Candida albicans orf19.7306 Pyridoxine 4-dehydrogenase

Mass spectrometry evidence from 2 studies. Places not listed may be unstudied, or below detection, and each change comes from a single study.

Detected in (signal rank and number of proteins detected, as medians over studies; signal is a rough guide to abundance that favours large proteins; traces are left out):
* cultured cells  rank 880 of 3300 (1 study)
* bone marrow-derived macrophages (Mus musculus with Candida albicans)  rank 4200 of 9300 (1 study)

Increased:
* YNB-NAG vs YNB minimal medium — Candida albicans SC5314 cells — 2.6× (n=4)
* Lee medium vs YNB minimal medium — Candida albicans SC5314 cells — 2.2× (n=4)